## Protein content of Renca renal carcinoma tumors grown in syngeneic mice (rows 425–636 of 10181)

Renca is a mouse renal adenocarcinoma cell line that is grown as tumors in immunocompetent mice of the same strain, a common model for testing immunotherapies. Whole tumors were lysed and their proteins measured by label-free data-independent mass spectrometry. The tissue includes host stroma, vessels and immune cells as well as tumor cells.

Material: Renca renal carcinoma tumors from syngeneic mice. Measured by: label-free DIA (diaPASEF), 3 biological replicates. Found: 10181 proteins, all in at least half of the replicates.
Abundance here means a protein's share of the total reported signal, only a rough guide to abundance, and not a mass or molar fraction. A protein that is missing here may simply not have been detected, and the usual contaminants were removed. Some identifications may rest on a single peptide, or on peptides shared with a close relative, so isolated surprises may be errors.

- Elob, Elongin-B | 470 ppm
- Tardbp, TAR DNA-binding protein 43 | 470 ppm
- Isyna1, Inositol-3-phosphate synthase 1 | 470 ppm
- Esyt1, Extended synaptotagmin-1 | 470 ppm
- Dhx9, ATP-dependent RNA helicase A | 460 ppm
- Fasn, Fatty acid synthase | 460 ppm
- Tln1, Talin-1 | 460 ppm
- mt-Nd3, NADH-ubiquinone oxidoreductase chain 3 | 460 ppm
- Txndc5, Thioredoxin domain-containing protein 5 | 460 ppm
- Dld, Dihydrolipoyl dehydrogenase, mitochondrial | 460 ppm
- Hnrnpdl, Heterogeneous nuclear ribonucleoprotein D-like | 460 ppm
- St13, Hsc70-interacting protein | 460 ppm
- Hspa4, Heat shock 70 kDa protein 4 | 460 ppm
- Glo1, Lactoylglutathione lyase | 460 ppm
- Xdh, Xanthine dehydrogenase/oxidase | 460 ppm
- Aox3, Aldehyde oxidase 3 | 460 ppm
- Sec11a, Signal peptidase complex catalytic subunit SEC11A | 450 ppm
- Psma6, Proteasome subunit alpha type-6 | 450 ppm
- Gstm2, Glutathione S-transferase Mu 2 | 450 ppm
- Arpc2, Actin-related protein 2/3 complex subunit 2 | 450 ppm
- Mtdh, Protein LYRIC | 440 ppm
- Atp5mf, ATP synthase F(0) complex subunit f, mitochondrial | 440 ppm
- Mcm7, DNA replication licensing factor MCM7 | 440 ppm
- Rbbp4, Histone-binding protein RBBP4 | 440 ppm
- Prdx4, Peroxiredoxin-4 | 440 ppm
- Napa, Alpha-soluble NSF attachment protein | 440 ppm
- Etf1, Eukaryotic peptide chain release factor subunit 1 | 440 ppm
- Ruvbl1, RuvB-like 1 | 440 ppm
- Pon3, Serum paraoxonase/lactonase 3 | 440 ppm
- Plp2, Proteolipid protein 2 | 440 ppm
- Cap1, Adenylyl cyclase-associated protein 1 | 440 ppm
- Fcgr3, Low affinity immunoglobulin gamma Fc region receptor III | 440 ppm
- Capza1, F-actin-capping protein subunit alpha-1 | 440 ppm
- Rps20, Small ribosomal subunit protein uS10 | 430 ppm
- Psap, Prosaposin | 430 ppm
- Tmpo, Lamina-associated polypeptide 2, isoforms beta/delta/epsilon/gamma | 430 ppm
- Hadhb, Trifunctional enzyme subunit beta, mitochondrial | 430 ppm
- Tuba4a, Tubulin alpha-4A chain | 430 ppm
- Ogdh, 2-oxoglutarate dehydrogenase complex component E1 | 430 ppm
- Kpnb1, Importin subunit beta-1 | 430 ppm
- Sec61b, Protein transport protein Sec61 subunit beta | 430 ppm
- G6pdx, Glucose-6-phosphate 1-dehydrogenase X | 430 ppm
- Rgs22, Regulator of G-protein signaling 22 | 430 ppm
- Gstm1, Glutathione S-transferase Mu 1 | 430 ppm
- Rps11, Small ribosomal subunit protein uS17 | 430 ppm
- Ghitm, Growth hormone-inducible transmembrane protein | 430 ppm
- Prdx3, Thioredoxin-dependent peroxide reductase, mitochondrial | 420 ppm
- Hsd17b12, Very-long-chain 3-oxoacyl-CoA reductase | 420 ppm
- Sec61a1, Protein transport protein Sec61 subunit alpha isoform 1 | 420 ppm
- Capzb, F-actin-capping protein subunit beta | 420 ppm
- Atp2a2, Sarcoplasmic/endoplasmic reticulum calcium ATPase 2 | 420 ppm
- Cand1, Cullin-associated NEDD8-dissociated protein 1 | 420 ppm
- Cct2, T-complex protein 1 subunit beta | 420 ppm
- Rab2a, Ras-related protein Rab-2A | 420 ppm
- Eif3c, Eukaryotic translation initiation factor 3 subunit C | 420 ppm
- Ostc, Oligosaccharyltransferase complex subunit OSTC | 420 ppm
- Akr1a1, Aldo-keto reductase family 1 member A1 | 420 ppm
- Nme1, Nucleoside diphosphate kinase A | 410 ppm
- Naxe, NAD(P)H-hydrate epimerase | 410 ppm
- Hic2, Hypermethylated in cancer 2 protein | 410 ppm
- Rtn3, Reticulon-3 | 410 ppm
- Uba1, Ubiquitin-like modifier-activating enzyme 1 | 410 ppm
- Septin7, Septin-7 | 410 ppm
- Rps28, Small ribosomal subunit protein eS28 | 410 ppm
- Nceh1, Neutral cholesterol ester hydrolase 1 | 410 ppm
- Cd68, Macrosialin | 410 ppm
- Mlec, Malectin | 410 ppm
- Snrpd3, Small nuclear ribonucleoprotein Sm D3 | 400 ppm
- Iars1, Isoleucine--tRNA ligase, cytoplasmic | 400 ppm
- Ssb, Lupus La protein homolog | 400 ppm
- Atp6v1g1, V-type proton ATPase subunit G 1 | 400 ppm
- Plin3, Perilipin-3 | 400 ppm
- Stom, Stomatin | 400 ppm
- Cycs, Cytochrome c, somatic | 400 ppm
- Adh5, Alcohol dehydrogenase class-3 | 400 ppm
- Rpl35a, Large ribosomal subunit protein eL33 | 400 ppm
- Snrpd2, Small nuclear ribonucleoprotein Sm D2 | 400 ppm
- Pdha2, Pyruvate dehydrogenase E1 component subunit alpha, testis-specific form, mitochondrial | 400 ppm
- Lars1, Leucine--tRNA ligase, cytoplasmic | 400 ppm
- Khsrp, Far upstream element-binding protein 2 | 400 ppm
- Ube2l3, Ubiquitin-conjugating enzyme E2 L3 | 390 ppm
- Npm1, Nucleophosmin | 390 ppm
- Fcgr2, Low affinity immunoglobulin gamma Fc region receptor II | 390 ppm
- Psmd11, 26S proteasome non-ATPase regulatory subunit 11 | 390 ppm
- Spata16, Spermatogenesis-associated protein 16 | 390 ppm
- Rab14, Ras-related protein Rab-14 | 390 ppm
- Itga7, Integrin alpha-7 | 390 ppm
- Ndufa9, NADH dehydrogenase [ubiquinone] 1 alpha subcomplex subunit 9, mitochondrial | 390 ppm
- Rars1, Arginine--tRNA ligase, cytoplasmic | 390 ppm
- Psmc4, 26S proteasome regulatory subunit 6B | 390 ppm
- Sub1, Activated RNA polymerase II transcriptional coactivator p15 | 380 ppm
- Slc25a13, Electrogenic aspartate/glutamate antiporter SLC25A13, mitochondrial | 380 ppm
- Fabp4, Fatty acid-binding protein, adipocyte | 380 ppm
- Atp5f1e, ATP synthase F(1) complex subunit epsilon, mitochondrial | 380 ppm
- Mthfd1, C-1-tetrahydrofolate synthase, cytoplasmic | 380 ppm
- Spcs2, Signal peptidase complex subunit 2 | 380 ppm
- Hnrnpf, Heterogeneous nuclear ribonucleoprotein F | 380 ppm
- Tmem109, Voltage-gated monoatomic cation channel TMEM109 | 380 ppm
- Ppp2cb, Serine/threonine-protein phosphatase 2A catalytic subunit beta isoform | 380 ppm
- Anp32b, Acidic leucine-rich nuclear phosphoprotein 32 family member B | 380 ppm
- Fam162a, Protein FAM162A | 380 ppm
- Fxyd2, Sodium/potassium-transporting ATPase subunit gamma | 380 ppm
- Ruvbl2, RuvB-like 2 | 380 ppm
- Krtcap2, Dolichyl-diphosphooligosaccharide--protein glycosyltransferase subunit KCP2 | 380 ppm
- Fkbp4, Peptidyl-prolyl cis-trans isomerase FKBP4 | 380 ppm
- Ndufa2, NADH dehydrogenase [ubiquinone] 1 alpha subcomplex subunit 2 | 380 ppm
- Dnaja2, DnaJ homolog subfamily A member 2 | 380 ppm
- Idh3a, Isocitrate dehydrogenase [NAD] subunit alpha, mitochondrial | 380 ppm
- Prkar1a, cAMP-dependent protein kinase type I-alpha regulatory subunit | 380 ppm
- Stmn1, Stathmin | 370 ppm
- Snd1, Staphylococcal nuclease domain-containing protein 1 | 370 ppm
- Tm9sf4, Transmembrane 9 superfamily member 4 | 370 ppm
- Bcap31, B-cell receptor-associated protein 31 | 370 ppm
- Samm50, Sorting and assembly machinery component 50 homolog | 370 ppm
- Psma4, Proteasome subunit alpha type-4 | 370 ppm
- Ces1d, Carboxylesterase 1D | 370 ppm
- Ap1b1, AP-1 complex subunit beta-1 | 370 ppm
- Sf3b3, Splicing factor 3B subunit 3 | 370 ppm
- Ndufv1, NADH dehydrogenase [ubiquinone] flavoprotein 1, mitochondrial | 370 ppm
- Vps35, Vacuolar protein sorting-associated protein 35 | 370 ppm
- Calu, Calumenin | 370 ppm
- Prps1, Ribose-phosphate pyrophosphokinase 1 | 370 ppm
- Gnb2, Guanine nucleotide-binding protein G(I)/G(S)/G(T) subunit beta-2 | 370 ppm
- Psmb4, Proteasome subunit beta type-4 | 360 ppm
- Gpx1, Glutathione peroxidase 1 | 360 ppm
- Eps8l1, Epidermal growth factor receptor kinase substrate 8-like protein 1 | 360 ppm
- Fabp3, Fatty acid-binding protein, heart | 360 ppm
- Nudc, Nuclear migration protein nudC | 360 ppm
- Eif1a, Eukaryotic translation initiation factor 1A | 360 ppm
- Ddx21, Nucleolar RNA helicase 2 | 360 ppm
- Suclg1, Succinate--CoA ligase [ADP/GDP-forming] subunit alpha, mitochondrial | 360 ppm
- H2ac21, Histone H2A type 2-B | 360 ppm
- Apoa2, Apolipoprotein A-II | 360 ppm
- Mtpn, Myotrophin | 360 ppm
- Cct5, T-complex protein 1 subunit epsilon | 360 ppm
- Psmd6, 26S proteasome non-ATPase regulatory subunit 6 | 360 ppm
- Rab6a, Ras-related protein Rab-6A | 360 ppm
- Ilf2, Interleukin enhancer-binding factor 2 | 360 ppm
- Aprt, Adenine phosphoribosyltransferase | 360 ppm
- Pacsin2, Protein kinase C and casein kinase substrate in neurons protein 2 | 360 ppm
- Arl8b, ADP-ribosylation factor-like protein 8B | 350 ppm
- Ranbp1, Ran-specific GTPase-activating protein | 350 ppm
- Arpc1b, Actin-related protein 2/3 complex subunit 1B | 350 ppm
- Mogs, Mannosyl-oligosaccharide glucosidase | 350 ppm
- Fkbp1a, Peptidyl-prolyl cis-trans isomerase FKBP1A | 350 ppm
- Clic4, Chloride intracellular channel protein 4 | 350 ppm
- Chmp4b, Charged multivesicular body protein 4b | 350 ppm
- H1-4, Histone H1.4 | 350 ppm
- Cryab, Alpha-crystallin B chain | 350 ppm
- Acaa1b, 3-ketoacyl-CoA thiolase B, peroxisomal | 350 ppm
- Wars1, Tryptophan--tRNA ligase, cytoplasmic | 350 ppm
- Lmnb1, Lamin-B1 | 350 ppm
- Erp29, Endoplasmic reticulum resident protein 29 | 350 ppm
- Sgpl1, Sphingosine-1-phosphate lyase 1 | 350 ppm
- Mybbp1a, Myb-binding protein 1A | 340 ppm
- Psma3, Proteasome subunit alpha type-3 | 340 ppm
- Copb1, Coatomer subunit beta | 340 ppm
- Ybx3, Y-box-binding protein 3 | 340 ppm
- Psma1, Proteasome subunit alpha type-1 | 340 ppm
- Kit, Mast/stem cell growth factor receptor Kit | 340 ppm
- Srsf4, Serine/arginine-rich splicing factor 4 | 340 ppm
- Cox7b, Cytochrome c oxidase subunit 7B, mitochondrial | 340 ppm
- Ak2, Adenylate kinase 2, mitochondrial | 340 ppm
- Anp32a, Acidic leucine-rich nuclear phosphoprotein 32 family member A | 340 ppm
- Ndufb5, NADH dehydrogenase [ubiquinone] 1 beta subcomplex subunit 5, mitochondrial | 340 ppm
- Prep, Prolyl endopeptidase | 340 ppm
- Cars1, Cysteine--tRNA ligase, cytoplasmic | 340 ppm
- Serpina3n, Serine protease inhibitor A3N | 340 ppm
- Vps26a, Vacuolar protein sorting-associated protein 26A | 340 ppm
- Psmd7, 26S proteasome non-ATPase regulatory subunit 7 | 340 ppm
- Lman1, Protein ERGIC-53 | 340 ppm
- Pfkl, ATP-dependent 6-phosphofructokinase, liver type | 340 ppm
- Gpd2, Glycerol-3-phosphate dehydrogenase, mitochondrial | 330 ppm
- Psmc1, 26S proteasome regulatory subunit 4 | 330 ppm
- Aif1l, Allograft inflammatory factor 1-like | 330 ppm
- Ugp2, UTP--glucose-1-phosphate uridylyltransferase | 330 ppm
- Srm, Spermidine synthase | 330 ppm
- Hk2, Hexokinase-2 | 330 ppm
- Acacb, Acetyl-CoA carboxylase 2 | 330 ppm
- Copa, Coatomer subunit alpha | 330 ppm
- Tufm, Elongation factor Tu, mitochondrial | 330 ppm
- Atic, Bifunctional purine biosynthesis protein ATIC | 330 ppm
- Vwa5a, von Willebrand factor A domain-containing protein 5A | 330 ppm
- Alyref, THO complex subunit 4 | 330 ppm
- Atp6v1g2, V-type proton ATPase subunit G 2 | 330 ppm
- Eif4h, Eukaryotic translation initiation factor 4H | 330 ppm
- Txnrd1, Thioredoxin reductase 1, cytoplasmic | 330 ppm
- Hsd17b4, Peroxisomal multifunctional enzyme type 2 | 330 ppm
- Mmaa, Methylmalonic aciduria type A homolog, mitochondrial | 330 ppm
- Mcm3, DNA replication licensing factor MCM3 | 320 ppm
- Sarnp, SAP domain-containing ribonucleoprotein | 320 ppm
- Dbi, Acyl-CoA-binding protein | 320 ppm
- Trim28, Transcription intermediary factor 1-beta | 320 ppm
- Ndufc2, NADH dehydrogenase [ubiquinone] 1 subunit C2 | 320 ppm
- Vps29, Vacuolar protein sorting-associated protein 29 | 320 ppm
- Arl8a, ADP-ribosylation factor-like protein 8A | 320 ppm
- Nucb1, Nucleobindin-1 | 320 ppm
- Arl6ip5, PRA1 family protein 3 | 320 ppm
- Atp6v1e1, V-type proton ATPase subunit E 1 | 320 ppm
- Psmc6, 26S proteasome regulatory subunit 10B | 320 ppm
- Trrap, Transformation/transcription domain-associated protein | 320 ppm
- Fgb, Fibrinogen beta chain | 320 ppm
- Acp1, Low molecular weight phosphotyrosine protein phosphatase | 320 ppm
- Mrpl12, Large ribosomal subunit protein bL12m | 320 ppm
- Tgm2, Protein-glutamine gamma-glutamyltransferase 2 | 320 ppm
- Srsf6, Serine/arginine-rich splicing factor 6 | 310 ppm
- Arcn1, Coatomer subunit delta | 310 ppm
- Rps17, Small ribosomal subunit protein eS17 | 310 ppm
- Syncrip, Heterogeneous nuclear ribonucleoprotein Q | 310 ppm
- Slc2a1, Solute carrier family 2, facilitated glucose transporter member 1 | 310 ppm
- Arpc5, Actin-related protein 2/3 complex subunit 5 | 310 ppm
- Ndufb2, NADH dehydrogenase [ubiquinone] 1 beta subcomplex subunit 2, mitochondrial | 310 ppm